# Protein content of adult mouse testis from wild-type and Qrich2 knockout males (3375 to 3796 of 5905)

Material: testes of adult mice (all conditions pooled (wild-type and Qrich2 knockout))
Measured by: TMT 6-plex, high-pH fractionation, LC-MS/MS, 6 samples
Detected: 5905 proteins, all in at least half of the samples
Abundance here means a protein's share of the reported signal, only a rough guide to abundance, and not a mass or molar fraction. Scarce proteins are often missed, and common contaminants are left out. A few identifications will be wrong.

Man1b1: 58 ppm
Clcn7: 58 ppm
Anapc5: 58 ppm
Septin11: 58 ppm
Lpcat3: 58 ppm
Exd2: 58 ppm
Hexa: 58 ppm
Gtpbp2: 58 ppm
Pacrg: 58 ppm
Eps8l3: 58 ppm
Vti1b: 58 ppm
Ubqln4: 58 ppm
Parn: 58 ppm
Nsmce2: 58 ppm
Wwp2: 58 ppm
Bbx: 58 ppm
Dlgap5: 58 ppm
Vwa5b1: 58 ppm
Armc10: 58 ppm
Mien1: 58 ppm
Ca1: 58 ppm
Rnf2: 58 ppm
Apoo: 57 ppm
Lsm12: 57 ppm
Ahnak2: 57 ppm
Crot: 57 ppm
Dpcd: 57 ppm
Rad18: 57 ppm
Msi2: 57 ppm
Rplp1: 57 ppm
Rpl27a: 57 ppm
Bles03: 57 ppm
Snx9: 57 ppm
Lsm4: 57 ppm
Lrch3: 57 ppm
Aldh18a1: 57 ppm
Bad: 57 ppm
Mtdh: 57 ppm
Mphosph8: 57 ppm
Faim: 57 ppm
Fbxo30: 57 ppm
Cox6a1: 57 ppm
Trir: 57 ppm
Tmx3: 57 ppm
Rbm12b2/Rbm12b1: 57 ppm
Pik3c3: 57 ppm
Hdac2: 57 ppm
Evl: 57 ppm
Ghitm: 57 ppm
Mob1a/Mob1b: 57 ppm
Stag3: 57 ppm
Gm4787: 57 ppm
Emc3: 56 ppm
Pld3: 56 ppm
Ptrh2: 56 ppm
Tbce: 56 ppm
Cct8l1: 56 ppm
Ilkap: 56 ppm
Vps39: 56 ppm
Kctd19: 56 ppm
Cops7a: 56 ppm
Micu1: 56 ppm
Grwd1: 56 ppm
Pex11b: 56 ppm
Focad: 56 ppm
Tmed9: 56 ppm
Uncharacterized protein FLJ45252 homolog (Q6PIU9): 56 ppm
Sgpp1: 56 ppm
Pcf11: 56 ppm
Spag7: 56 ppm
Sema7a: 56 ppm
Dctn5: 56 ppm
Spata31d1b: 56 ppm
Nme3: 56 ppm
Ehmt2: 56 ppm
Ttk: 56 ppm
Gbp2: 55 ppm
Myadm: 55 ppm
Pfkfb2: 55 ppm
1700010I14Rik: 55 ppm
Ment: 55 ppm
Ccdc62: 55 ppm
Phactr4: 55 ppm
Smndc1: 55 ppm
Dhx32: 55 ppm
Pfdn1: 55 ppm
Cd151: 55 ppm
Lmod1: 55 ppm
Reep1: 55 ppm
Cdk2: 55 ppm
Wwox: 55 ppm
Myl4: 55 ppm
Pdcd10: 55 ppm
Bltp1: 55 ppm
Arl8b: 55 ppm
Flot2: 55 ppm
Gls: 55 ppm
Igf2bp1: 55 ppm
Ccdc97: 55 ppm
Elp3: 55 ppm
Wbp2: 55 ppm
Esyt1: 55 ppm
Mxra7: 55 ppm
Tmem30a: 55 ppm
Jmjd6: 54 ppm
Hspa13: 54 ppm
Apoa2: 54 ppm
Cnn3: 54 ppm
Taf2: 54 ppm
Tyw5: 54 ppm
Plin2: 54 ppm
Hcfc2: 54 ppm
Atl1: 54 ppm
Trp53i11: 54 ppm
Coq6: 54 ppm
Rasal2: 54 ppm
Trappc9: 54 ppm
Rer1: 54 ppm
Ppp2cb: 54 ppm
Rps4l: 54 ppm
Gm14484: 54 ppm
Tmt1a: 54 ppm
Ncapg: 54 ppm
Mtfr1l: 54 ppm
Clcc1: 54 ppm
Wdr13: 54 ppm
Arl2: 54 ppm
Fndc3a: 54 ppm
Ube2j1: 54 ppm
Ppie: 54 ppm
Nsdhl: 54 ppm
Rbm28: 54 ppm
Arfgap1: 54 ppm
1700001F09Rik: 54 ppm
Pdxk: 54 ppm
Slc25a12: 54 ppm
Top3b: 54 ppm
Gca: 53 ppm
Capn2: 53 ppm
Drc3: 53 ppm
Mat2b: 53 ppm
Gstt1: 53 ppm
Hpf1: 53 ppm
Dnmt1: 53 ppm
Polr2d: 53 ppm
Ivns1abp: 53 ppm
Cobll1: 53 ppm
Pde12: 53 ppm
Dynlt1: 53 ppm
Ggnbp1: 53 ppm
Ehbp1l1: 53 ppm
Tmx2: 53 ppm
Nup210: 53 ppm
Acsbg3: 53 ppm
Sf3b5: 53 ppm
Triap1: 53 ppm
Fam236e: 53 ppm
Fads1: 53 ppm
Tsbp1: 53 ppm
Ipo11: 53 ppm
Ulk4: 53 ppm
Entpd4: 53 ppm
Ermp1: 53 ppm
Ccdc117: 53 ppm
Pfn3: 53 ppm
Dlg1: 53 ppm
Ccdc77: 53 ppm
Trappc4: 53 ppm
Anks1a: 53 ppm
Slc25a24: 53 ppm
Abraxas2: 53 ppm
Jcad: 53 ppm
Gm20441: 53 ppm
5031410I06Rik: 53 ppm
Akt2: 53 ppm
Slc16a1: 53 ppm
Dcp1a: 53 ppm
Snupn: 52 ppm
Ccdc27: 52 ppm
Coq7: 52 ppm
Trim42: 52 ppm
Cryl1: 52 ppm
Rhot1: 52 ppm
Capg: 52 ppm
Tbc1d10a: 52 ppm
Prcc: 52 ppm
Gm45808: 52 ppm
Prss59: 52 ppm
Nsrp1: 52 ppm
Rsbn1: 52 ppm
Tmem191: 52 ppm
Pak4: 52 ppm
Corin: 52 ppm
Map2k7: 52 ppm
Cnnm4: 52 ppm
AU015836: 52 ppm
Ptpn9: 52 ppm
Lmf1: 52 ppm
Cpeb2: 52 ppm
Mtres1: 52 ppm
Cpped1: 52 ppm
Bola1: 52 ppm
Dmxl1: 52 ppm
Ppp1r8: 52 ppm
Tomm22: 52 ppm
Mrps27: 52 ppm
Gml2: 52 ppm
Ireb2: 52 ppm
Chmp7: 52 ppm
Vps33a: 52 ppm
Slc39a6: 52 ppm
Slc44a2: 52 ppm
Tgfb1i1: 51 ppm
Ago2: 51 ppm
Dnaaf4: 51 ppm
Ccdc6: 51 ppm
Pawr: 51 ppm
Rab11fip5: 51 ppm
Nelfe: 51 ppm
Exoc6b: 51 ppm
Sumo3: 51 ppm
Usp48: 51 ppm
Actl9: 51 ppm
Acp6: 51 ppm
Rab3ip: 51 ppm
Prepl: 51 ppm
Haus1: 51 ppm
Rfc2: 51 ppm
Nudt16: 51 ppm
Pdlim5: 51 ppm
Uxs1: 51 ppm
Nudt19: 51 ppm
Fsip1: 51 ppm
Msi1: 51 ppm
Crabp1: 51 ppm
Rab5a: 51 ppm
Tbl1x: 51 ppm
Serpina1b: 51 ppm
Ppp4c: 51 ppm
Itm2b: 51 ppm
Cfap161: 51 ppm
Alg5: 51 ppm
Gstt4: 51 ppm
Zc3hc1: 51 ppm
Ehd4: 50 ppm
Rassf2: 50 ppm
Sec24a: 50 ppm
Tmed3: 50 ppm
Spen: 50 ppm
Tra2a: 50 ppm
Vps4b: 50 ppm
Fbxl20/Fbxl2: 50 ppm
Bub1: 50 ppm
Cimip6: 50 ppm
Rnf40: 50 ppm
Cnn2: 50 ppm
Tssk3: 50 ppm
Xpo6: 50 ppm
Sun1: 50 ppm
Entr1: 50 ppm
Palld: 50 ppm
Cenpp: 50 ppm
Ptpn7: 50 ppm
Timm9: 50 ppm
Nedd1: 50 ppm
Urb2: 50 ppm
Rhob: 50 ppm
Armh3: 50 ppm
Sh2d4a: 50 ppm
Ccdc200: 50 ppm
Igbp1b: 50 ppm
Insl6: 50 ppm
Crlf3: 50 ppm
Aurka: 50 ppm
Syngr4: 50 ppm
Dffa: 50 ppm
Ca5b: 50 ppm
Stx5: 50 ppm
Snx18: 50 ppm
Ggps1: 50 ppm
Dnttip1: 49 ppm
Cwc22: 49 ppm
Scfd2: 49 ppm
Stab1: 49 ppm
Asap1: 49 ppm
Pycr3: 49 ppm
Sox30: 49 ppm
Rnf151: 49 ppm
Ptpn2: 49 ppm
UPF0489 protein C5orf22 homolog (Q8BGC1): 49 ppm
Fam135a: 49 ppm
Ppp1r18: 49 ppm
Glrx5: 49 ppm
Itga6: 49 ppm
Pycard: 49 ppm
Chd2/Chd1: 49 ppm
Fsd1l: 49 ppm
Vps37a: 49 ppm
Tex10: 49 ppm
Apool: 49 ppm
Timm8a1: 49 ppm
Smg7: 49 ppm
Rpl36: 49 ppm
Dmac2l: 49 ppm
Fahd1: 49 ppm
Rab3a: 49 ppm
1700003E24Rik: 49 ppm
Atp8: 49 ppm
Nfkbib: 49 ppm
Slc16a3: 49 ppm
Nelfa: 49 ppm
Eif4enif1: 49 ppm
Pip4k2b: 49 ppm
Bcl2l13: 49 ppm
Orm1: 49 ppm
Eif2b1: 49 ppm
Abhd12: 49 ppm
Dpt: 49 ppm
Adam6b: 49 ppm
Tubgcp2: 48 ppm
Tex13b: 48 ppm
Rab24: 48 ppm
Fbxo3: 48 ppm
Rfxap: 48 ppm
Dydc1: 48 ppm
Dera: 48 ppm
Daxx: 48 ppm
Pfkfb4: 48 ppm
Uaca: 48 ppm
Paip2: 48 ppm
Xylb: 48 ppm
Uqcrh: 48 ppm
Gm5901: 48 ppm
Pex6: 48 ppm
Iqub: 48 ppm
Ncoa1: 48 ppm
Spata31f3: 48 ppm
Rab11fip3: 48 ppm
Zmynd15: 48 ppm
Pla2g12a: 48 ppm
Ndufb6: 48 ppm
Nudt3: 48 ppm
Uncharacterized protein C12orf60 homolog (Q810N5): 48 ppm
Kctd16: 48 ppm
Sypl1: 48 ppm
Psme3ip1: 48 ppm
Creld1: 48 ppm
Lypd9: 48 ppm
Fam177a1: 48 ppm
Ppm1j: 48 ppm
Rock1: 48 ppm
Fbxl9: 48 ppm
Hirip3: 48 ppm
Xdh: 48 ppm
Emb: 48 ppm
Vma12: 48 ppm
Tiam1: 48 ppm
Enpp4: 48 ppm
Ptgis: 48 ppm
BC035947: 48 ppm
Pabpc4: 48 ppm
Med8: 48 ppm
Cfd: 47 ppm
Atad2: 47 ppm
Pald1: 47 ppm
Arf6: 47 ppm
Efcab2: 47 ppm
Ccdc43: 47 ppm
Ccnh: 47 ppm
Gatad2a: 47 ppm
Shoc2: 47 ppm
Dcun1d5: 47 ppm
Arid1b: 47 ppm
Stn1: 47 ppm
Uqcr10: 47 ppm
Nelfcd: 47 ppm
Palm: 47 ppm
Dhx29: 47 ppm
Pym1: 47 ppm
Hexb: 47 ppm
Ppp4r3a: 47 ppm
Anapc1: 47 ppm
Trappc13: 47 ppm
Tyro3: 47 ppm
Mical2: 47 ppm
Rps6ka5: 46 ppm
Akt1s1: 46 ppm
Plekhg5: 46 ppm
Pgm2: 46 ppm
Aftph: 46 ppm
Dnph1: 46 ppm
Gtf2h1: 46 ppm
Hells: 46 ppm
Gramd1b: 46 ppm
Trappc2: 46 ppm
Ndufa3: 46 ppm
Cds1: 46 ppm
Mob2: 46 ppm
Bbs1: 46 ppm
Atp6v0a1: 46 ppm
Krt19: 46 ppm
Atp5mk: 46 ppm
Dnaaf11: 46 ppm
Bbs9: 46 ppm
Mthfd2: 46 ppm
Dock1: 46 ppm
Fhl2: 46 ppm
Trrap: 46 ppm
Skic3: 46 ppm
Dhcr7: 46 ppm
Tesmin: 46 ppm
Erap1: 46 ppm
Rint1: 46 ppm
Naalad2: 46 ppm
Ythdf3/Ythdf1: 46 ppm
Abcd1: 46 ppm
Plcb4: 46 ppm
Pafah2: 46 ppm
Itga1: 46 ppm
Mtmr3: 46 ppm
Agt: 46 ppm
Ptpn20: 46 ppm